== Plastid hexose transporter (VIT_14s0006g02720), Vitis vinifera ==

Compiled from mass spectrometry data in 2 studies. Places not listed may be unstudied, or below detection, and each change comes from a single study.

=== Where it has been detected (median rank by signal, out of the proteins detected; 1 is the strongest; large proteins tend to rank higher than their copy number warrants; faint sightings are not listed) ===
* young leaf (Vitis vinifera with Grapevine red blotch virus): no. 680 of 2400 (1 study)
* berry mesocarp: no. 540 of 1400 (1 study)
* young leaf: no. 750 of 2400 (1 study)
* leaf: no. 1400 of 2900 (1 study)
* leaf (Vitis vinifera with Grapevine red blotch virus): no. 1400 of 3000 (1 study)
* leaf petiole (Vitis vinifera with Grapevine red blotch virus): no. 2300 of 4000 (1 study)
* leaf petiole: no. 2300 of 3900 (1 study)

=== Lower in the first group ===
* veraison vs pre-veraison [berry mesocarp of Niagara Rosada grapevine]: 4.5x (n=3)
* post-veraison vs pre-veraison [berry mesocarp of Niagara Rosada grapevine]: 8.6x (n=3)
* post-veraison vs veraison [berry mesocarp of Niagara Rosada grapevine]: 1.8x (n=3)